Title: Tetratricopeptide repeat protein 17 (Ttc17), Rattus norvegicus

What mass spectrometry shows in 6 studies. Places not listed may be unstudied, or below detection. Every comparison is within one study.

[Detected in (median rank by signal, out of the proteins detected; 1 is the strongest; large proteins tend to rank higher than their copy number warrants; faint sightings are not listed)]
- cultured neuronal cells | #1600 of 6300 (1 study)
- left atrium | #3500 of 5600 (1 study)
- right atrium | #3600 of 5700 (1 study)
- INS-1E cells | #5000 of 10000 (1 study)

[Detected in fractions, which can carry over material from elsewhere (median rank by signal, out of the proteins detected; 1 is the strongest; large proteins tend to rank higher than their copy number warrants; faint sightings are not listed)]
- INS-1E cells, membranes | #2800 of 9300 (1 study)

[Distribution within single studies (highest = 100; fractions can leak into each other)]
- fractions of INS-1E cells: membranes 100, nucleus 39, whole 38

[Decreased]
- thapsigargin 200 nM (16 h) vs untreated — rat INS-1E insulinoma cells — 2.8x (n=2)
- thapsigargin 200 nM (24 h) vs untreated — rat INS-1E insulinoma cells — 2.7x (n=2)
- 7-day myotubes vs undifferentiated myoblasts — membrane-enriched fraction of rat L6 myoblast cell line differentiated into myotubes — 1.5x (n=3)

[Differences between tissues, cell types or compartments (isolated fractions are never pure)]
- membrane fraction vs total lysate — Rattus norvegicus INS-1E cells — 2.1x higher (n=3)

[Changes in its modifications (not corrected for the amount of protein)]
- S941 phosphorylation (B5DEL3): aripiprazole vs untreated — differentiated rat L6 myotubes — 1.8x lower (n=4)